S100A1 (Protein S100-A1), Homo sapiens [P23297]

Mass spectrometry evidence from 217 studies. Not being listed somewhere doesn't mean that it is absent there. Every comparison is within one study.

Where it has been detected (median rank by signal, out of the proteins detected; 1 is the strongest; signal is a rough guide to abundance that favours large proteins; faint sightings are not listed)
right ventricle myocardium — no. 6 of 2600 (1 study)
right atrial appendage — no. 41 of 3900 (1 study)
articular chondrocytes — no. 79 of 7200 (1 study)
left ventricle myocardium — no. 49 of 2700 (3 studies, 9 to 580)
interventricular septum — no. 78 of 5400 (1 study)
epiretinal membrane — no. 44 of 1200 (1 study)
left ventricle — no. 110 of 5000 (5 studies, 46 to 220)
left atrium — no. 120 of 5300 (1 study)
medulla oblongata — no. 120 of 2900 (1 study)
amygdala — no. 92 of 1700 (1 study)
heart left ventricle — no. 130 of 3100 (5 studies, 84 to 200)
lymph node — no. 120 of 2000 (1 study)
myocardium — no. 170 of 2800 (1 study)
OMM2.5 cells — no. 190 of 3400 (1 study)
articular cartilage — no. 250 of 3800 (2 studies, 200 to 300)
outer annulus fibrosus — no. 170 of 1500 (1 study)
middle temporal gyrus — no. 270 of 3200 (1 study)
skeletal muscle — no. 210 of 2000 (16 studies, middle half 110 to 390)
sensorimotor cortex — no. 270 of 3200 (1 study)
NP/inner annulus fibrosus — no. 150 of 990 (1 study)
right atrium — no. 370 of 5200 (2 studies, 130 to 600)
heart — no. 270 of 2800 (5 studies, 75 to 900)
skeletal muscle fibers — no. 260 of 2300 (6 studies, 73 to 1100)
muscle-tendon tissue — no. 300 of 3000 (1 study)
type 1 skeletal muscle fibers — no. 240 of 1900 (1 study)
temporal lobe — no. 360 of 3800 (1 study)
substantia nigra — no. 340 of 3200 (4 studies, 56 to 380)
inner annulus fibrosus — no. 190 of 970 (1 study)
skeletal muscle interstitial fluid — no. 130 of 380 (1 study)
C3A cells — no. 400 of 3400 (1 study)
melanoma tumor — no. 360 of 2700 (1 study)
occipital cortex — no. 430 of 3800 (1 study)
nucleus pulposus — no. 220 of 830 (1 study)
type 2 skeletal muscle fibers — no. 340 of 1900 (1 study)
trigeminal ganglion — no. 380 of 2300 (1 study)
brain — no. 580 of 5100 (3 studies, 490 to 1500)
cerebellar cortex — no. 320 of 1500 (1 study)
soleus muscle — no. 590 of 4700 (2 studies, 240 to 950)
inner limiting membrane — no. 230 of 670 (1 study)
MelJuSo cells — no. 750 of 6700 (1 study)
visceral adipose tissue — no. 430 of 2000 (2 studies, 420 to 440)
endometrium — no. 640 of 4000 (1 study)
high-grade glioma — no. 620 of 3500 (2 studies, 420 to 810)
cerebral cortex — no. 820 of 5500 (5 studies, 230 to 2200)
ovarian tumor — no. 1000 of 8100 (2 studies, 270 to 1700)
dorsolateral prefrontal cortex — no. 600 of 2800 (1 study)
mammary gland — no. 360 of 950 (1 study)
A375 cells — no. 910 of 5900 (8 studies, middle half 500 to 2100)
OVSAHO cells — no. 850 of 5000 (1 study)
frontal cortex — no. 730 of 3500 (6 studies, 200 to 1600)
olfactory bulb — no. 650 of 2700 (1 study)
peripheral nerve — no. 280 of 450 (1 study)
Merkel cell carcinoma xenograft tumor (Homo sapiens with Mus musculus) — no. 1400 of 11000 (1 study)
nasal mucosa — no. 410 of 860 (1 study)
kidney organoids — no. 840 of 3500 (1 study)
UPMM3 cells — no. 830 of 3200 (1 study)
parietal cortex — no. 890 of 3700 (1 study)
cartilage chondrocytes — no. 840 of 3100 (1 study)
iris — no. 810 of 2800 (1 study)
dentate gyrus — no. 1100 of 4900 (1 study)
Caki-1 cells — no. 940 of 3400 (1 study)
thyroid — no. 740 of 2000 (2 studies, 490 to 990)
premotor cortex — no. 1000 of 3700 (1 study)
thyroid gland — no. 1100 of 4000 (3 studies, 760 to 2400)
subcutaneous adipose tissue — no. 1000 of 3600 (2 studies, 360 to 1700)
KURAMOCHI cells — no. 1300 of 5100 (1 study)
white matter — no. 920 of 2600 (5 studies, 100 to 1600)
MEL202 R625G-DEG cells — no. 1700 of 7900 (1 study)
UPMM2 cells — no. 1100 of 3000 (1 study)
retina — no. 1300 of 4100 (2 studies, 280 to 2300)
HepAD38 cells — no. 1400 of 4400 (1 study)
temporal cortex — no. 1400 of 4800 (2 studies, 1200 to 1700)
cerebellum — no. 1200 of 3500 (4 studies, 580 to 2500)
WaGa cells (Homo sapiens with Merkel cell polyomavirus) — no. 1400 of 4200 (1 study)
prefrontal cortex — no. 860 of 1600 (3 studies, 440 to 1000)
breast — no. 1200 of 2600 (3 studies, 800 to 3000)
HepG2 cells — no. 1800 of 6400 (14 studies, middle half 1300 to 3000)
hippocampus — no. 1300 of 3000 (2 studies, 680 to 1900)
melanoma — no. 2200 of 7300 (3 studies, 1500 to 5100)
mammary xenograft tumor (Homo sapiens with Mus musculus) — no. 2300 of 8100 (1 study)
451Lu cells — no. 1700 of 4000 (1 study)
anus — no. 1400 of 2600 (1 study)
left atrial appendage — no. 1300 of 2200 (1 study)
UPMD2 cells — no. 1600 of 3200 (1 study)
kidney — no. 1500 of 3000 (5 studies, 960 to 1800)
meninges — no. 1400 of 2400 (1 study)
diffuse intrinsic pontine glioma cells — no. 1900 of 3800 (1 study)
PeTa cells — no. 1900 of 3700 (1 study)
glioblastoma tumor — no. 1700 of 3100 (1 study)
breast tumor — no. 2500 of 6700 (1 study)
A2780 cells — no. 2700 of 7300 (1 study)
T47D cells — no. 2100 of 4200 (2 studies, 880 to 3400)
92-1 cells — no. 1800 of 2900 (1 study)
SK-MEL-239 cells — no. 2300 of 4700 (1 study)
SKOV3-IP1 cells — no. 2800 of 6300 (1 study)
ovarian carcinoma — no. 2400 of 4400 (1 study)
SK-MEL-28 cells — no. 3000 of 7000 (2 studies, 2100 to 4000)
JeKo-1 cells — no. 2800 of 5500 (1 study)
low-grade serous ovarian cancer cells — no. 2200 of 3400 (1 study)
low-grade serous ovarian carcinoma cell lines — no. 2900 of 5500 (1 study)
MKL-1 cells (Homo sapiens with Merkel cell polyomavirus) — no. 2500 of 3900 (1 study)
kidney cortex — no. 3100 of 6200 (1 study)
skin fibroblasts — no. 2400 of 3500 (1 study)
skin — no. 2700 of 4100 (2 studies, 2200 to 3200)
jejunal mucosa — no. 3500 of 6400 (1 study)
22Rv1 cells — no. 3800 of 7300 (1 study)
bile duct — no. 3000 of 4600 (1 study)
SK-MEL-2 cells — no. 3600 of 6600 (1 study)
kidney tubulointerstitium — no. 3800 of 6800 (1 study)
SET-2 cells — no. 3600 of 5900 (1 study)
cancer cell lines — no. 4100 of 7300 (1 study)
organotypic epidermis — no. 3900 of 6700 (1 study)
head and neck squamous cell carcinoma tumor — no. 4600 of 9200 (1 study)
renal proximal tubular epithelial cells (Homo sapiens with BK polyomavirus) — no. 4400 of 7500 (1 study)
renal proximal tubular epithelial cells — no. 4600 of 7500 (1 study)
HMC3 cells — no. 5200 of 8200 (1 study)

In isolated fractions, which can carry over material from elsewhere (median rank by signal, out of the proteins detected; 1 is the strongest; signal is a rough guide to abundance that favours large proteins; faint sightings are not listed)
hippocampus, lysis buffer extract — no. 150 of 4300 (1 study)
substantia nigra, neuromelanin granules — no. 110 of 1800 (1 study)
frontal cortex, sarkosyl-insoluble fraction — no. 160 of 1400 (2 studies, 160 to 170)
prefrontal cortex, large extracellular vesicles — no. 140 of 620 (1 study)
frontal cortex, high-speed pellet — no. 190 of 1100 (1 study)
C91/PL cells, virions (Homo sapiens with Human T-lymphotropic virus 1) — no. 270 of 2100 (1 study)
frontal cortex, aggregate-depleted supernatant — no. 240 of 1500 (1 study)
brain, extracellular vesicles — no. 350 of 2400 (2 studies, 340 to 350)
MIHA cells, extracellular vesicles — no. 350 of 1800 (1 study)
hippocampus, RIPA buffer extract — no. 650 of 4200 (1 study)
retina, lysis buffer extract — no. 750 of 4400 (1 study)
ascites, extracellular vesicles — no. 640 of 2900 (1 study)
brain, sarkosyl-insoluble fraction — no. 700 of 2500 (1 study)
retina, RIPA buffer extract — no. 1100 of 4600 (1 study)
cerebral cortex, microvessels — no. 1300 of 6100 (1 study)
spinal cord, synaptoneurosomes — no. 1600 of 5500 (1 study)

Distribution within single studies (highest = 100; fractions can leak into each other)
skin cancer cell lines 100, soft tissue cancer cell lines 13, bone cancer cell lines 5, ovary cancer cell lines 4, down to pleura cancer cell lines 4
HCC1569 cells 100, BT-549 cells 12, HCC1937 cells 8, HCC1954 cells 7, down to MCF7 cells 4
HCC1419 cells 100, T47D cells 32, HCC1143 cells 28, HCC38 cells 17, down to MCF7 cells 10
HCC2157 cells 100, SUM185PE cells 82, HCC1937 cells 11, MDA-MB-468 cells 11, down to HCC1599 cells 8
Caki-1 cells 100, ACHN cells 9
SH-4 cells 100, A375 cells 49, G-361 cells 16, SK-MEL-1 cells 4, down to SK-MEL-3 cells 1
MHH-CALL-4 cells 100, SUP-B15 cells 98, NALL-1 cells 97, COG-LL-319h cells 51, down to COG-LL-317 cells 3
adipocytes 100, white adipose tissue 4
HepG2 cells 100, Hep3B cells 4, SNU-387 cells 4, HuH-6 cells 2
SK-MEL-2 cells 100
HepG2 cells 100
HepG2 cells 100, Hep3B cells 4, SNU-387 cells 4, Huh-6 cells 2
OVSAHO cells 100, KURAMOCHI cells 65, NIH:OVCAR-3 cells 3, A2780 cells 3

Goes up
vemurafenib (24 h) vs untreated, in human A375 melanoma cells: 2-fold (n=3)
term vs second trimester gestation, in extracellular vesicles isolated from human amniotic fluid: 5.7-fold (n=6)
STIL vs FOXJ1-negative epithelium, in laser-microdissected epithelial cells from human fallopian tube lesions and high-grade serous carcinoma: 2.3-fold (n=8)
Alzheimer's disease (Braak 4-6) vs non-demented controls (Braak 0-3), in frontal cortex tissue homogenates from human donors: 1.8-fold (n=30)
cerebral amyloid angiopathy vs non-demented controls (Braak 0-3), in frontal cortex tissue homogenates from human donors: 1.6-fold (n=5)
YRDC knockdown vs control knockdown, both in high threonine medium, in human GSC456 glioblastoma stem cells: 1.8-fold (n=4)
chronic heat stress 39 °C for 4 days vs 37 °C, Hsp90α knockout, in human HEK293T cells: 8.4-fold (n=3)
chronic heat stress 39 °C for 4 days vs 37 °C, Hsp90β knockout, in human HEK293T cells: 4.7-fold (n=3)
PLD3 knockout vs wild type, in human HMC3 microglia cells: 2.1-fold (n=3)
day 1 vs day 0 of neuronal differentiation, in H9 human embryonic stem cells differentiating into induced neurons by NGN2 induction: 20-fold (n=2)
day 2 vs day 0 of neuronal differentiation, in H9 human embryonic stem cells differentiating into induced neurons by NGN2 induction: 140-fold (n=2)
day 4 vs day 0 of neuronal differentiation, in H9 human embryonic stem cells differentiating into induced neurons by NGN2 induction: 240-fold (n=2)
day 6 vs day 0 of neuronal differentiation, in H9 human embryonic stem cells differentiating into induced neurons by NGN2 induction: 96-fold (n=2); this study has 3 more such comparisons
ATG12 knockout vs wild type, in human H9 embryonic stem cell-derived induced neurons at day 20 of differentiation: 1.5-fold (n=4)
day 3 of neuronal differentiation vs undifferentiated iPSCs, in human KOLF2.1J iPSCs differentiated into neurons in culture: quantified only in day 3 (n=5)
day 7 of neuronal differentiation vs undifferentiated iPSCs, in human KOLF2.1J iPSCs differentiated into neurons in culture: quantified only in day 7 (n=5)
day 3 vs day 0 of doxycycline-induced NGN3 differentiation, in human NGN3-inducible iPSC-derived neurons (NGN3m line) differentiated in culture: quantified only in Day 3 (n=3)
day 5 vs day 0 of doxycycline-induced NGN3 differentiation, in human NGN3-inducible iPSC-derived neurons (NGN3m line) differentiated in culture: quantified only in Day 5 (n=3)
LIN28A overexpression vs empty vector, in human K562 cells stably transduced with a lentiviral vector: 2-fold (n=3)
IGF1 supplementation vs none, day 10 of differentiation, in primary human myotubes differentiated in culture from skeletal muscle myoblasts in serum-free medium: quantified only in +IGF1 day 10 (n=4)
re-adherent cells vs spheroids, in human epithelial ovarian cancer cells: 1.5-fold (n=3)
RMC-7977 (168 h) vs DMSO, in human PANC-1 pancreatic cancer cells: 3.3-fold (n=3)
day 3 vs day 0 of neuronal induction, 2D culture, in human ReNcell neural stem cells differentiated into neurons: 3.5-fold (n=2)
day 8 vs day 0 of neuronal induction, 2D culture, in human ReNcell neural stem cells differentiated into neurons: 3.1-fold (n=2)
day 18 vs day 0 of neuronal induction, 2D culture, in human ReNcell neural stem cells differentiated into neurons: 2-fold (n=2)
early-onset Alzheimer's disease vs age-matched cognitively unimpaired younger controls, in post-mortem middle temporal lobe grey matter from human donors: 1.8-fold (n=11)
TA shRNA knockdown vs no knockdown, both with doxycycline for 9 days, in human WaGa Merkel cell carcinoma cells: 1.6-fold (n=3)
etoposide-resistant WERI-ETOR vs parental WERI-RB1, in human WERI-RB1 retinoblastoma cells: 11-fold (n=5)

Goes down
development group (neonates and infants) vs children and adults, in brain microvessels isolated from post-mortem human cortex: 33-fold (n=10)
day 5 vs day 3 of doxycycline-induced NGN3 differentiation, in human NGN3-inducible iPSC-derived neurons (NGN3m line) differentiated in culture: 1.9-fold (n=3)
squamous cell carcinoma vs adenocarcinoma, in early-stage non-small cell lung cancer tumours: 1.5-fold (n=32)
TA shRNA knockdown vs wild type (10 days), in human MKL-1 Merkel cell carcinoma cells: 4-fold (n=3)
sotorasib (5 days) vs DMSO, in human pancreatic ductal adenocarcinoma cells: 1.7-fold (n=3)
day 18 vs day 0 of neuronal induction, 3D culture, in human ReNcell neural stem cells differentiated into neurons: 1.6-fold (n=2)
10-fold excess cysteine vs complete medium (24 h), in human SKBR3 cells: 2.3-fold (n=3)
500 nM decitabine vs untreated, in human SKOV3-IP1 ovarian cancer cells: 4.9-fold (n=3)
TBXT-inhibiting DARPin D4 vs control DARPin E3_5, both with non-targeting sgRNA, in human UM-Chor1 chordoma cells expressing Cas9: 2.1-fold (n=3)
TBXT-inhibiting DARPin D4 vs control DARPin E3_5, both with IGFBP3 knockout, in human UM-Chor1 chordoma cells expressing Cas9: 2.2-fold (n=3)
reconditioning with whole blood vs decellularized, in tissue-engineered human veins: 1.4-fold (n=15)
severe obesity vs non-obese controls, in visceral abdominal adipose tissue of adults: 2.7-fold (n=16)

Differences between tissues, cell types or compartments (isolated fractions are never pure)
primary adipocytes vs stromal vascular fraction, in Homo sapiens: 150-fold higher (n=7)
density fraction 4 (endo-lysosomal-enriched EVs) vs fraction 1 (plasma membrane-enriched EVs), in extracellular vesicles isolated by density gradient from postmortem brain tissue of individuals with Alzheimer's disease: 2.2-fold lower (n=8)
density fraction 8 vs fraction 1, in extracellular vesicles isolated by density gradient from postmortem brain tissue of individuals with Alzheimer's disease: 4.6-fold lower (n=5)
KURAMOCHI vs NIHOVCAR3 cells, in Homo sapiens: 21-fold higher (n=6)
KURAMOCHI vs CAOV3 cells, in Homo sapiens: quantified only in KURAMOCHI (n=6)
whole adipose tissue vs stromal vascular fraction, in Homo sapiens: 6.4-fold higher (n=7)
purified myelin vs white matter homogenate, in Homo sapiens white matter: 6.2-fold lower (n=2)
white matter vs cortex in control brain, in laser-microdissected formalin-fixed post-mortem human brain tissue: 2.2-fold lower (n=3)